== Streptomyces coelicolor SCO0395 – Epimerase/dehydratase ==

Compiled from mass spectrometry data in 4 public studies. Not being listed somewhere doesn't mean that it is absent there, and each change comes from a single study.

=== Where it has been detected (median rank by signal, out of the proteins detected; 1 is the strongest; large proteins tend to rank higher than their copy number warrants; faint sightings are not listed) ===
cultured cells [#380 of 1900 (4 studies, 210 to 510)]

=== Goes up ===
mycelium of Streptomyces coelicolor M145 from batch fermentations | 41 h vs 29 h after inoculation (after vs before phosphate depletion) | 4.7× (n=3)
mycelium of Streptomyces coelicolor M1152 from batch fermentations | 65 h vs 33 h after inoculation (after vs before phosphate depletion) | 3.3× (n=3)
mycelium of Streptomyces coelicolor M1152 from batch fermentations vs mycelium of Streptomyces coelicolor M145 from batch fermentations | M1152 vs M145 at 33 h after inoculation | 1.9× (n=3)
Streptomyces coelicolor colonies grown on SFM agar | strain 2H1A vs wild type | 1.7× (n=3)